# Iqgap2 Ras GTPase-activating-like protein IQGAP2 in Mus musculus (entries 1 to 183 of 367)

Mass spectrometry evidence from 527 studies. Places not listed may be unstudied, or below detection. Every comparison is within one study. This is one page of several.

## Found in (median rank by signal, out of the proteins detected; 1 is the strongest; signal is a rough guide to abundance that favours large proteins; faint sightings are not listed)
- glomeruli [rank 25 of 9700 (1 study)]
- podocytes [rank 33 of 3500 (1 study)]
- submandibular gland [rank 37 of 3900 (1 study)]
- colon epithelium (Mus musculus with Citrobacter rodentium) [rank 82 of 6300 (1 study)]
- liver sinusoidal endothelial cells [rank 150 of 6500 (1 study)]
- colon epithelial cells [rank 180 of 5800 (4 studies, 55 to 410)]
- gastric epithelial cells [rank 160 of 4400 (1 study)]
- kidney glomerulus [rank 260 of 8800 (1 study)]
- sublingual gland [rank 180 of 3900 (1 study)]
- intestinal villus [rank 93 of 1000 (1 study)]
- MH22a cells [rank 250 of 6300 (1 study)]
- distal colon [rank 250 of 6000 (1 study)]
- preosteoclasts [rank 240 of 5600 (1 study)]
- proximal colon [rank 250 of 5900 (1 study)]
- liver endothelial cells [rank 230 of 4100 (1 study)]
- peritoneal mast cells [rank 260 of 4700 (1 study)]
- dorsal root ganglion macrophages [rank 170 of 1900 (1 study)]
- colonic mucus [rank 160 of 1500 (1 study)]
- preMegE bone marrow progenitors [rank 260 of 4200 (1 study)]
- lacrimal gland [rank 160 of 1500 (1 study)]
- spinal cord macrophages [rank 410 of 8400 (1 study)]
- glomerulus [rank 310 of 4200 (5 studies, 87 to 1200)]
- Hoxb8-derived neutrophils [rank 300 of 3900 (1 study)]
- bone marrow monocytes [rank 320 of 4100 (1 study)]
- hematopoietic stem cells [rank 200 of 1500 (3 studies, 160 to 950)]
- colon (Mus musculus with Citrobacter rodentium) [rank 370 of 4700 (1 study)]
- cortical astrocytes [rank 430 of 6500 (1 study)]
- embryo head [rank 460 of 7400 (1 study)]
- blood progenitor cells [rank 510 of 8300 (1 study)]
- cecum [rank 380 of 4200 (1 study)]
- peritoneal exudate cells [rank 410 of 4700 (1 study)]
- small intestine epithelium [rank 400 of 4200 (2 studies, 290 to 520)]
- ileum [rank 390 of 3800 (2 studies, 240 to 540)]
- alveolar macrophages [rank 400 of 4000 (1 study)]
- liver [rank 430 of 4500 (97 studies, middle half 170 to 610)]
- small intestine [rank 470 of 5200 (3 studies, 330 to 1200)]
- pancreas [rank 550 of 7000 (3 studies, 86 to 980)]
- primary hepatocytes [rank 490 of 4900 (2 studies, 370 to 620)]
- blood myeloid cells [rank 580 of 6000 (1 study)]
- preCFU-E bone marrow progenitors [rank 500 of 4400 (1 study)]
- Hoxb8 progenitor cells [rank 540 of 4800 (1 study)]
- bone marrow inflammatory monocytes [rank 670 of 6700 (1 study)]
- colon [rank 490 of 3300 (12 studies, middle half 390 to 790)]
- intestinal smooth muscle [rank 270 of 960 (1 study)]
- lung neutrophils [rank 560 of 4000 (2 studies, 390 to 740)]
- AML cells [rank 670 of 5600 (1 study)]
- 4-cell embryo [rank 540 of 3600 (2 studies, 450 to 640)]
- cortical thymic epithelial cells [rank 500 of 2900 (1 study)]
- NSC-34 cells [rank 730 of 6300 (1 study)]
- cytotoxic T cells [rank 740 of 6600 (5 studies, 690 to 1000)]
- hepatocytes [rank 580 of 3900 (5 studies, 93 to 1300)]
- 2-cell embryo [rank 440 of 2200 (1 study)]
- thymus [rank 860 of 7800 (3 studies, 600 to 2000)]
- Th2 cells [rank 820 of 7200 (2 studies, 520 to 1100)]
- peritoneal macrophages [rank 810 of 6800 (1 study)]
- muscle [rank 580 of 3500 (1 study)]
- hepatoma cells [rank 930 of 8600 (1 study)]
- T-cell blasts [rank 640 of 4100 (1 study)]
- intestine [rank 790 of 6000 (4 studies, 220 to 1400)]
- lymph node T cells [rank 850 of 7000 (1 study)]
- Th17 cells [rank 820 of 6000 (1 study)]
- dendritic cells [rank 250 of 560 (1 study)]
- bone marrow neutrophils [rank 650 of 3700 (4 studies, 440 to 1200)]
- intestinal epithelial cells [rank 950 of 7300 (1 study)]
- bone marrow-derived macrophages [rank 810 of 5100 (11 studies, middle half 570 to 1200)]
- sperm [rank 780 of 4600 (2 studies, 400 to 1200)]
- intestinal crypt (Paneth cell-enriched) [rank 360 of 1000 (1 study)]
- bone marrow-derived dendritic cells [rank 620 of 2900 (2 studies, 460 to 780)]
- large intestine [rank 990 of 7300 (1 study)]
- MutuDC cells [rank 950 of 6400 (1 study)]
- prostate [rank 660 of 3100 (2 studies, 600 to 710)]
- dorsal root ganglion [rank 1100 of 7900 (3 studies, 840 to 1600)]
- tendon [rank 580 of 2300 (1 study)]
- jejunum [rank 820 of 4500 (4 studies, 39 to 1700)]
- forebrain [rank 1100 of 7600 (1 study)]
- naive CD4+ T cells [rank 740 of 3500 (4 studies, 580 to 1900)]
- kidney tubules [rank 980 of 6100 (2 studies, 770 to 1200)]
- nucleus pulposus [rank 830 of 4300 (1 study)]
- γδT17 cells [rank 990 of 6100 (1 study)]
- late 2-cell embryo [rank 920 of 5200 (2 studies, 600 to 1200)]
- 8-cell embryo [rank 800 of 3900 (2 studies, 700 to 890)]
- T cells [rank 1000 of 6100 (3 studies, 760 to 1100)]
- cochlea [rank 470 of 1300 (1 study)]
- intestinal crypts [rank 810 of 3800 (2 studies, 660 to 950)]
- sciatic nerve [rank 980 of 5500 (6 studies, 560 to 1300)]
- activated CD4+ T cells [rank 920 of 4600 (2 studies, 570 to 1300)]
- lineage-negative bone marrow cells [rank 870 of 4000 (1 study)]
- reprogrammed hepatocytes [rank 860 of 3800 (1 study)]
- cortical GFP-negative cells [rank 930 of 3900 (2 studies, 400 to 1500)]
- alveolar type 2 cells [rank 910 of 3700 (1 study)]
- kidney [rank 1100 of 5100 (25 studies, middle half 630 to 1400)]
- pancreatic cancer cells [rank 1300 of 7100 (1 study)]
- bone marrow-derived dendritic cells (Mus musculus with Murine coronavirus) [rank 760 of 2600 (1 study)]
- hippocampal slice culture [rank 630 of 1800 (1 study)]
- pancreatic cancer organoids [rank 1100 of 5100 (1 study)]
- splenic red pulp macrophages [rank 1300 of 6400 (1 study)]
- Hoxb8-derived macrophages [rank 1100 of 4300 (1 study)]
- Ba/F3 cells [rank 1200 of 4900 (3 studies, 1000 to 1300)]
- fetal liver HSPCs [rank 1000 of 3800 (1 study)]
- spinal cord neural stem cells [rank 1200 of 5400 (1 study)]
- stomach [rank 1500 of 7700 (3 studies, 910 to 2000)]
- femur [rank 1400 of 6200 (1 study)]
- natural killer cells [rank 1200 of 4600 (2 studies, 540 to 1800)]
- late 1-cell embryo [rank 1300 of 5200 (2 studies, 780 to 1800)]
- forearm bone [rank 1400 of 6400 (1 study)]
- muscle stem cells [rank 1400 of 5900 (2 studies, 940 to 1800)]
- kidney (Mus musculus with Mouse kidney parvovirus) [rank 820 of 2100 (1 study)]
- pelvis [rank 1400 of 6100 (1 study)]
- epididymal white adipose tissue [rank 1400 of 5500 (4 studies, 940 to 2500)]
- N9 microglia [rank 1500 of 6300 (1 study)]
- mast cells [rank 1500 of 6600 (1 study)]
- MII oocytes [rank 1400 of 5200 (2 studies, 780 to 2000)]
- kidney cortex [rank 800 of 1700 (2 studies, 680 to 920)]
- intestinal organoids [rank 1300 of 4600 (3 studies, 990 to 2300)]
- bone marrow pro/pre-B cells [rank 1300 of 4200 (1 study)]
- saliva [rank 1000 of 2700 (1 study)]
- cortical cultures [rank 1300 of 4200 (1 study)]
- ear dermis [rank 870 of 2000 (1 study)]
- spleen [rank 1600 of 6300 (12 studies, middle half 880 to 2400)]
- 1-cell embryo [rank 990 of 2500 (1 study)]
- naive CD8+ T cells [rank 1400 of 4700 (2 studies, 1300 to 1400)]
- embryo [rank 1500 of 5400 (2 studies, 1100 to 1900)]
- retinal progenitor cells [rank 1400 of 4700 (1 study)]
- CD4+ T cells [rank 1700 of 6600 (8 studies, middle half 850 to 2200)]
- RAW264.7 cells [rank 920 of 1900 (2 studies, 300 to 1600)]
- hippocampus [rank 1400 of 4500 (36 studies, middle half 990 to 1800)]
- ileum (Mus musculus with Schistosoma mansoni) [rank 700 of 1100 (1 study)]
- mesangial cells [rank 1300 of 3500 (1 study)]
- paw skin [rank 1800 of 6900 (2 studies, 1600 to 2000)]
- bone marrow [rank 1400 of 4400 (4 studies, 1200 to 1600)]
- pluripotent stem cells [rank 1800 of 7000 (1 study)]
- colon enterocytes [rank 840 of 1500 (1 study)]
- back skin dermis [rank 960 of 1900 (1 study)]
- activated splenocytes [rank 1600 of 5000 (1 study)]
- prefrontal cortex [rank 1700 of 6200 (3 studies, 1400 to 1900)]
- CD8+ T cells [rank 1800 of 6600 (12 studies, middle half 1600 to 2100)]
- abscess interface (Mus musculus with Staphylococcus aureus) [rank 1100 of 2200 (1 study)]
- subcutaneous adipose tissue [rank 2100 of 8700 (1 study)]
- leukemia stem cells [rank 1800 of 6100 (2 studies, 1200 to 2300)]
- calvaria [rank 1600 of 4600 (1 study)]
- spinal cord stem cell cultures [rank 1600 of 4900 (1 study)]
- pre-B cells [rank 1300 of 3100 (1 study)]
- gonadal white adipocytes [rank 2100 of 7600 (1 study)]
- LM3 cells [rank 1800 of 5800 (1 study)]
- immortalized macrophages [rank 1700 of 4900 (1 study)]
- neural stem cells [rank 2000 of 6500 (2 studies, 1900 to 2000)]
- macrophages [rank 1800 of 5500 (2 studies, 650 to 3000)]
- trachea [rank 890 of 1300 (1 study)]
- kidney abscess (Mus musculus with Staphylococcus aureus) [rank 1100 of 2100 (1 study)]
- microglia [rank 1800 of 5300 (4 studies, 230 to 4700)]
- cerebral cortex [rank 2000 of 6600 (5 studies, 660 to 3800)]
- head [rank 1900 of 5800 (1 study)]
- brown adipose tissue [rank 2000 of 6100 (3 studies, 1600 to 4000)]
- Hepa 1-6 cells [rank 2200 of 7800 (1 study)]
- liver-recruited macrophages [rank 1700 of 4600 (1 study)]
- colon absorptive progenitor cells [rank 1000 of 1600 (1 study)]
- visceral adipose tissue [rank 2100 of 6300 (2 studies, 1700 to 2500)]
- lung tumor [rank 1700 of 4400 (1 study)]
- Paneth cells [rank 1800 of 4600 (1 study)]
- Paneth cells (Mus musculus with Salmonella enterica) [rank 1800 of 4600 (1 study)]
- testis [rank 1900 of 5200 (9 studies, middle half 1200 to 3100)]
- LSK hematopoietic stem and progenitor cells [rank 1100 of 1500 (1 study)]
- diaphragm [rank 2200 of 6100 (1 study)]
- iKras PDAC cells [rank 2000 of 5100 (1 study)]
- pancreatic islets [rank 2400 of 7200 (4 studies, 1500 to 3000)]
- blood basophils [rank 1800 of 3700 (1 study)]
- ovary [rank 2400 of 6900 (2 studies, 2400 to 2500)]
- peripheral nerve [rank 1600 of 2900 (1 study)]
- gastruloids [rank 2100 of 5000 (1 study)]
- forepaw [rank 1700 of 3500 (1 study)]
- MIN6 cells [rank 2200 of 5600 (2 studies, 1700 to 2800)]
- synovial fluid [rank 1300 of 2000 (1 study)]
- heart [rank 2200 of 5200 (4 studies, 790 to 3100)]
- posterior presomitic mesoderm [rank 2600 of 7400 (1 study)]
- neocortex [rank 2200 of 5100 (1 study)]
- cortical neurons (Mus musculus with West Nile virus) [rank 2100 of 4800 (1 study)]
- somites [rank 2700 of 7500 (1 study)]
- anterior presomitic mesoderm [rank 2700 of 7500 (1 study)]
- subcutaneous white adipose tissue [rank 2400 of 6100 (3 studies, 2000 to 2800)]
- embryonic fibroblasts [rank 2500 of 6400 (10 studies, middle half 1000 to 3900)]
- cultured microglia [rank 2600 of 7000 (1 study)]
- dentate gyrus [rank 1900 of 3800 (2 studies, 1900 to 2000)]
- Neuro-2a cells [rank 2700 of 7200 (2 studies, 2300 to 3200)]